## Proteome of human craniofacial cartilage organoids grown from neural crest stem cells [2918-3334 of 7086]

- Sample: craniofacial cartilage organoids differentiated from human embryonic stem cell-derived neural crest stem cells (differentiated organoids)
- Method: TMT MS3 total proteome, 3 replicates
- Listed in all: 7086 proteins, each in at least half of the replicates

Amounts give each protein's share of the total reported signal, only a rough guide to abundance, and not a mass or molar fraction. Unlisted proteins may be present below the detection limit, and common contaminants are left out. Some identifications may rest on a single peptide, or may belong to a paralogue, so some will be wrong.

| Gene | Accession | Abundance (ppm) |
| --- | --- | --- |
| FAM136A | Q96C01 | 83 |
| LRRC4B | Q9NT99 | 83 |
| HDHD5 | Q9BXW7 | 82 |
| POLD1 | P28340 | 82 |
| ARVCF | O00192 | 82 |
| SLC35B2 | Q8TB61 | 82 |
| BCAS2 | O75934 | 82 |
| TXNL4A | P83876 | 82 |
| DYNLL2 | Q96FJ2 | 82 |
| GNPDA2 | Q8TDQ7 | 82 |
| KLHL4 | Q9C0H6 | 82 |
| AARSD1 | Q9BTE6 | 82 |
| VSNL1 | P62760 | 82 |
| RHOB | P62745 | 82 |
| FHL2 | Q14192 | 82 |
| DKK2 | Q9UBU2 | 82 |
| DPP10 | Q8N608 | 82 |
| MSI1 | O43347 | 82 |
| NUF2 | Q9BZD4 | 82 |
| MAP3K7 | O43318 | 82 |
| LARP6 | Q9BRS8 | 82 |
| DIP2C | Q9Y2E4 | 82 |
| UBFD1 | O14562 | 82 |
| CBR4 | Q8N4T8 | 82 |
| P3H2 | Q8IVL5 | 82 |
| SELENOF | O60613 | 82 |
| CSNK2A2 | P19784 | 82 |
| FNTA | P49354 | 81 |
| ITM2C | Q9NQX7 | 81 |
| MPV17 | P39210 | 81 |
| PPIG | Q13427 | 81 |
| GORASP1 | Q9BQQ3 | 81 |
| TRIM21 | P19474 | 81 |
| PHF14 | O94880 | 81 |
| PLCH1 | Q4KWH8 | 81 |
| INPP1 | P49441 | 81 |
| ERMP1 | Q7Z2K6 | 81 |
| METTL13 | Q8N6R0 | 81 |
| DDX56 | Q9NY93 | 81 |
| SSC5D | A1L4H1 | 81 |
| SDK2 | Q58EX2 | 81 |
| BOLA2 | Q9H3K6 | 81 |
| CSTF3 | Q12996 | 81 |
| FIP1L1 | Q6UN15 | 81 |
| TRAF6 | Q9Y4K3 | 81 |
| HEATR5A | Q86XA9 | 81 |
| CLTB | P09497 | 81 |
| GOLM2 | Q6P4E1 | 81 |
| ZNF618 | Q5T7W0 | 81 |
| SURF6 | O75683 | 81 |
| TBC1D10B | Q4KMP7 | 81 |
| MCU | Q8NE86 | 81 |
| SLC37A4 | O43826 | 81 |
| ATXN7L3B | Q96GX2 | 81 |
| EBF1 | Q9UH73 | 80 |
| MRPL50 | Q8N5N7 | 80 |
| SSBP4 | Q9BWG4 | 80 |
| UBASH3B | Q8TF42 | 80 |
| PFDN1 | O60925 | 80 |
| NAPB | Q9H115 | 80 |
| ABRAXAS2 | Q15018 | 80 |
| MAD1L1 | Q9Y6D9 | 80 |
| PBDC1 | Q9BVG4 | 80 |
| EXOSC8 | Q96B26 | 80 |
| MRPL46 | Q9H2W6 | 80 |
| VWA5A | O00534 | 80 |
| RELCH | Q9P260 | 80 |
| HEBP2 | Q9Y5Z4 | 80 |
| TUBAL3 | A6NHL2 | 80 |
| EEF1E1 | O43324 | 80 |
| CLEC16A | Q2KHT3 | 80 |
| PSMF1 | Q92530 | 80 |
| TMF1 | P82094 | 80 |
| BRK1 | Q8WUW1 | 80 |
| CBFB | Q13951 | 80 |
| ELN | P15502 | 80 |
| AKAP7 | Q9P0M2 | 80 |
| UPF2 | Q9HAU5 | 80 |
| RPS6KA5 | O75582 | 80 |
| IPO11 | Q9UI26 | 80 |
| GMPR2 | Q9P2T1 | 80 |
| NFASC | O94856 | 80 |
| FANCI | Q9NVI1 | 80 |
| SCYL2 | Q6P3W7 | 80 |
| MTPAP | Q9NVV4 | 79 |
| ATOX1 | O00244 | 79 |
| SFXN1 | Q9H9B4 | 79 |
| SCAF8 | Q9UPN6 | 79 |
| EPB41L5 | Q9HCM4 | 79 |
| ZBTB8OS | Q8IWT0 | 79 |
| SIAE | Q9HAT2 | 79 |
| ZNF346 | Q9UL40 | 79 |
| LAMA5 | O15230 | 79 |
| RHOA | P61586 | 79 |
| MICAL3 | Q7RTP6 | 79 |
| SERPINI1 | Q99574 | 79 |
| DNMBP | Q6XZF7 | 79 |
| GRB2 | P62993 | 79 |
| STOML2 | Q9UJZ1 | 79 |
| GABARAPL2 | P60520 | 79 |
| SNRNP27 | Q8WVK2 | 79 |
| ZNF326 | Q5BKZ1 | 79 |
| THOC7 | Q6I9Y2 | 79 |
| DHX38 | Q92620 | 79 |
| USP8 | P40818 | 79 |
| AGTPBP1 | Q9UPW5 | 79 |
| RAPH1 | Q70E73 | 79 |
| TRIOBP | Q9H2D6 | 79 |
| NCK1 | P16333 | 78 |
| UBXN1 | Q04323 | 78 |
| SLC25A10 | Q9UBX3 | 78 |
| NDUFA8 | P51970 | 78 |
| LENG8 | Q96PV6 | 78 |
| GAR1 | Q9NY12 | 78 |
| MEAK7 | Q6P9B6 | 78 |
| LTBP4 | Q8N2S1 | 78 |
| OCIAD1 | Q9NX40 | 78 |
| IMP3 | Q9NV31 | 78 |
| FMR1 | Q06787 | 78 |
| MRPL19 | P49406 | 78 |
| AGPAT5 | Q9NUQ2 | 78 |
| TGFB1 | P01137 | 78 |
| NDUFA2 | O43678 | 78 |
| PLPP3 | O14495 | 78 |
| BLM | P54132 | 78 |
| STK4 | Q13043 | 78 |
| LRP8 | Q14114 | 78 |
| AUP1 | Q9Y679 | 78 |
| SNAP29 | O95721 | 78 |
| HSDL1 | Q3SXM5 | 77 |
| POLR1E | Q9GZS1 | 77 |
| MMP15 | P51511 | 77 |
| ALG2 | Q9H553 | 77 |
| ASL | P04424 | 77 |
| ATG4B | Q9Y4P1 | 77 |
| SGTB | Q96EQ0 | 77 |
| OLFML2A | Q68BL7 | 77 |
| ISOC1 | Q96CN7 | 77 |
| TSC2 | P49815 | 77 |
| TBC1D8B | Q0IIM8 | 77 |
| GNAI1 | P63096 | 77 |
| OXR1 | Q8N573 | 77 |
| NDUFV2 | P19404 | 77 |
| EXOSC6 | Q5RKV6 | 77 |
| RHPN2 | Q8IUC4 | 77 |
| LYRM9 | A8MSI8 | 77 |
| POMGNT2 | Q8NAT1 | 77 |
| MRPL12 | P52815 | 77 |
| CNOT11 | Q9UKZ1 | 77 |
| MPHOSPH8 | Q99549 | 77 |
| CIP2A | Q8TCG1 | 77 |
| MRI1 | Q9BV20 | 77 |
| SEPTIN10 | Q9P0V9 | 77 |
| EGFLAM | Q63HQ2 | 77 |
| RNPS1 | Q15287 | 76 |
| FKBP2 | P26885 | 76 |
| CCDC22 | O60826 | 76 |
| UGGT2 | Q9NYU1 | 76 |
| TFIP11 | Q9UBB9 | 76 |
| BRCC3 | P46736 | 76 |
| CAMSAP2 | Q08AD1 | 76 |
| ZMIZ1 | Q9ULJ6 | 76 |
| BPNT1 | O95861 | 76 |
| TULP3 | O75386 | 76 |
| TAF6 | P49848 | 76 |
| MED1 | Q15648 | 76 |
| ZCCHC3 | Q9NUD5 | 76 |
| DAB2 | P98082 | 76 |
| SELENOS | Q9BQE4 | 76 |
| COX6C | P09669 | 76 |
| CASP7 | P55210 | 76 |
| ZNF280C | Q8ND82 | 76 |
| LTBP2 | Q14767 | 76 |
| VWA1 | Q6PCB0 | 76 |
| SEH1L | Q96EE3 | 76 |
| PI4KB | Q9UBF8 | 76 |
| TXNDC9 | O14530 | 76 |
| STX17 | P56962 | 76 |
| EXTL3 | O43909 | 76 |
| STUB1 | Q9UNE7 | 75 |
| ARHGEF6 | Q15052 | 75 |
| SHTN1 | A0MZ66 | 75 |
| EML3 | Q32P44 | 75 |
| SLC12A6 | Q9UHW9 | 75 |
| SLC4A7 | Q9Y6M7 | 75 |
| ISCU | Q9H1K1 | 75 |
| DDX49 | Q9Y6V7 | 75 |
| COCH | O43405 | 75 |
| EIF4E2 | O60573 | 75 |
| DEGS1 | O15121 | 75 |
| STAG2 | Q8N3U4 | 75 |
| RFC3 | P40938 | 75 |
| KLHDC4 | Q8TBB5 | 75 |
| TBCK | Q8TEA7 | 75 |
| REPS1 | Q96D71 | 75 |
| CLCN3 | P51790 | 75 |
| HAT1 | O14929 | 75 |
| AIP | O00170 | 75 |
| FXN | Q16595 | 75 |
| HEATR3 | Q7Z4Q2 | 75 |
| MPRIP | Q6WCQ1 | 75 |
| HS6ST2 | Q96MM7 | 75 |
| RFT1 | Q96AA3 | 75 |
| VANGL2 | Q9ULK5 | 74 |
| DESI1 | Q6ICB0 | 74 |
| RMC1 | Q96DM3 | 74 |
| FOXK1 | P85037 | 74 |
| TDRD7 | Q8NHU6 | 74 |
| SRSF10 | O75494 | 74 |
| PDCL | Q13371 | 74 |
| SIRT1 | Q96EB6 | 74 |
| RALGAPA1 | Q6GYQ0 | 74 |
| OSBPL10 | Q9BXB5 | 74 |
| CLCN7 | P51798 | 74 |
| VEZT | Q9HBM0 | 74 |
| RAF1 | P04049 | 74 |
| CASP6 | P55212 | 74 |
| PRPF18 | Q99633 | 74 |
| IBA57 | Q5T440 | 74 |
| MICU2 | Q8IYU8 | 74 |
| YME1L1 | Q96TA2 | 74 |
| MAP4K4 | O95819 | 74 |
| PAPOLA | P51003 | 74 |
| KIF3C | O14782 | 74 |
| ITGA11 | Q9UKX5 | 74 |
| NVL | O15381 | 74 |
| ALG12 | Q9BV10 | 74 |
| CHURC1 | Q8WUH1 | 74 |
| CCDC51 | Q96ER9 | 74 |
| PRXL2A | Q9BRX8 | 74 |
| FABP4 | P15090 | 74 |
| WDR89 | Q96FK6 | 74 |
| GALNT17 | Q6IS24 | 74 |
| MVB12B | Q9H7P6 | 74 |
| TAX1BP1 | Q86VP1 | 74 |
| HMCES | Q96FZ2 | 74 |
| ELMO1 | Q92556 | 74 |
| PBX3 | P40426 | 73 |
| SLC35F6 | Q8N357 | 73 |
| ARMC6 | Q6NXE6 | 73 |
| CHMP6 | Q96FZ7 | 73 |
| TERF2IP | Q9NYB0 | 73 |
| SAP130 | Q9H0E3 | 73 |
| DDB2 | Q92466 | 73 |
| UFC1 | Q9Y3C8 | 73 |
| MRPS17 | Q9Y2R5 | 73 |
| ATP6AP1 | Q15904 | 73 |
| ARPC5L | Q9BPX5 | 73 |
| PANX1 | Q96RD7 | 73 |
| MIB1 | Q86YT6 | 73 |
| CPNE8 | Q86YQ8 | 73 |
| FCGRT | P55899 | 73 |
| LRCH3 | Q96II8 | 73 |
| PLEKHM2 | Q8IWE5 | 73 |
| SOX11 | P35716 | 73 |
| NAXE | Q8NCW5 | 73 |
| ENPP1 | P22413 | 73 |
| UTP23 | Q9BRU9 | 73 |
| DHFR | P00374 | 73 |
| ANTXR1 | Q9H6X2 | 72 |
| THAP12 | O43422 | 72 |
| FNBP1 | Q96RU3 | 72 |
| MVD | P53602 | 72 |
| POMT2 | Q9UKY4 | 72 |
| SLC1A5 | Q15758 | 72 |
| HIP1R | O75146 | 72 |
| WDR45 | Q9Y484 | 72 |
| MRPL41 | Q8IXM3 | 72 |
| MARF1 | Q9Y4F3 | 72 |
| EEF1AKMT1 | Q8WVE0 | 72 |
| CADPS | Q9ULU8 | 72 |
| GALT | P07902 | 72 |
| MAP2K3 | P46734 | 72 |
| ZC3HC1 | Q86WB0 | 72 |
| MARK1 | Q9P0L2 | 72 |
| NEPRO | Q6NW34 | 72 |
| RIPOR1 | Q6ZS17 | 72 |
| RAVER1 | Q8IY67 | 72 |
| S100A6 | P06703 | 72 |
| SUDS3 | Q9H7L9 | 72 |
| VCPIP1 | Q96JH7 | 72 |
| MGST3 | O14880 | 72 |
| MED4 | Q9NPJ6 | 72 |
| DENND10 | Q8TCE6 | 72 |
| GAB1 | Q13480 | 72 |
| DPCD | Q9BVM2 | 72 |
| MPDZ | O75970 | 72 |
| TDP1 | Q9NUW8 | 72 |
| ANK3 | Q12955 | 72 |
| ORC5 | O43913 | 72 |
| HLA-E | P13747 | 72 |
| TMEM209 | Q96SK2 | 72 |
| SMN1 | Q16637 | 72 |
| TRMT11 | Q7Z4G4 | 72 |
| COL28A1 | Q2UY09 | 71 |
| SQSTM1 | Q13501 | 71 |
| ARL2 | P36404 | 71 |
| SMU1 | Q2TAY7 | 71 |
| EBF4 | Q9BQW3 | 71 |
| UBLCP1 | Q8WVY7 | 71 |
| MOB3B | Q86TA1 | 71 |
| UBE2H | P62256 | 71 |
| EPHA6 | Q9UF33 | 71 |
| SLC9A6 | Q92581 | 71 |
| PFKFB2 | O60825 | 71 |
| DHX16 | O60231 | 71 |
| POLR2J | P52435 | 71 |
| ROR2 | Q01974 | 71 |
| TRIP13 | Q15645 | 71 |
| SYP | P08247 | 71 |
| EARS2 | Q5JPH6 | 71 |
| RIC8A | Q9NPQ8 | 71 |
| ZZEF1 | O43149 | 71 |
| NKAP | Q8N5F7 | 71 |
| BCKDHA | P12694 | 70 |
| F8A1 | P23610 | 70 |
| SPOCK3 | Q9BQ16 | 70 |
| CHST12 | Q9NRB3 | 70 |
| MTG1 | Q9BT17 | 70 |
| SHARPIN | Q9H0F6 | 70 |
| RNF41 | Q9H4P4 | 70 |
| TMCO3 | Q6UWJ1 | 70 |
| DESI2 | Q9BSY9 | 70 |
| PPP2R2B | Q00005 | 70 |
| POLR2E | P19388 | 70 |
| DHX32 | Q7L7V1 | 70 |
| ERBIN | Q96RT1 | 70 |
| NME4 | O00746 | 70 |
| TSEN34 | Q9BSV6 | 70 |
| NFXL1 | Q6ZNB6 | 70 |
| AP4S1 | Q9Y587 | 70 |
| LOXL1 | Q08397 | 70 |
| URB2 | Q14146 | 70 |
| NHLRC3 | Q5JS37 | 70 |
| GOLGA4 | Q13439 | 70 |
| SERGEF | Q9UGK8 | 70 |
| FBXO7 | Q9Y3I1 | 70 |
| ZFPL1 | O95159 | 70 |
| STK10 | O94804 | 70 |
| ATP9A | O75110 | 70 |
| AP1S1 | P61966 | 70 |
| CD63 | P08962 | 70 |
| UHRF2 | Q96PU4 | 70 |
| NCK2 | O43639 | 70 |
| MTCL1 | Q9Y4B5 | 70 |
| UCHL5 | Q9Y5K5 | 70 |
| CYB5A | P00167 | 70 |
| HHIP | Q96QV1 | 70 |
| STX8 | Q9UNK0 | 70 |
| POLR2L | P62875 | 70 |
| MGMT | P16455 | 70 |
| KIF3B | O15066 | 69 |
| AASDHPPT | Q9NRN7 | 69 |
| NCALD | P61601 | 69 |
| MLLT11 | Q13015 | 69 |
| ACADS | P16219 | 69 |
| TRNT1 | Q96Q11 | 69 |
| AIMP2 | Q13155 | 69 |
| STX16 | O14662 | 69 |
| TMOD2 | Q9NZR1 | 69 |
| MTAP | Q13126 | 69 |
| GSK3B | P49841 | 69 |
| PPP2R5E | Q16537 | 69 |
| DRG1 | Q9Y295 | 69 |
| IFIT1 | P09914 | 69 |
| KDM5C | P41229 | 69 |
| TNS1 | Q9HBL0 | 69 |
| GCSH | P23434 | 69 |
| BABAM1 | Q9NWV8 | 69 |
| CNOT3 | O75175 | 69 |
| LGI2 | Q8N0V4 | 69 |
| TMEFF1 | Q8IYR6 | 69 |
| MOB1B | Q7L9L4 | 69 |
| TAP1 | Q03518 | 69 |
| PPP1R9A | Q9ULJ8 | 69 |
| BTN3A3 | O00478 | 69 |
| ULK3 | Q6PHR2 | 69 |
| ACTBL2 | Q562R1 | 69 |
| ABCF3 | Q9NUQ8 | 69 |
| TATDN1 | Q6P1N9 | 69 |
| ADAMTS15 | Q8TE58 | 69 |
| SLMAP | Q14BN4 | 69 |
| STAT6 | P42226 | 69 |
| UNK | Q9C0B0 | 69 |
| APOO | Q9BUR5 | 69 |
| BUD31 | P41223 | 69 |
| THTPA | Q9BU02 | 69 |
| WDR75 | Q8IWA0 | 69 |
| LNPEP | Q9UIQ6 | 69 |
| MAP2K6 | P52564 | 69 |
| HEPH | Q9BQS7 | 69 |
| ACTN2 | P35609 | 69 |
| VPS33A | Q96AX1 | 69 |
| NDRG2 | Q9UN36 | 68 |
| HMG20B | Q9P0W2 | 68 |
| SNX4 | O95219 | 68 |
| NDUFV3 | P56181 | 68 |
| RPA3 | P35244 | 68 |
| OSGEP | Q9NPF4 | 68 |
| POLB | P06746 | 68 |
| SIN3B | O75182 | 68 |
| TSPAN3 | O60637 | 68 |
| CFAP36 | Q96G28 | 68 |
| XYLB | O75191 | 68 |
| AIMP1 | Q12904 | 68 |
| HMCN1 | Q96RW7 | 68 |
| TELO2 | Q9Y4R8 | 68 |
| S100A16 | Q96FQ6 | 68 |
| MUL1 | Q969V5 | 68 |
| PPP1R2 | P41236 | 68 |
| PRIM2 | P49643 | 68 |
| PRKAB2 | O43741 | 68 |
| RAB3IP | Q96QF0 | 68 |
| MGA | Q8IWI9 | 68 |
| GAS2 | O43903 | 68 |
| TBC1D17 | Q9HA65 | 68 |
| TRMT61A | Q96FX7 | 68 |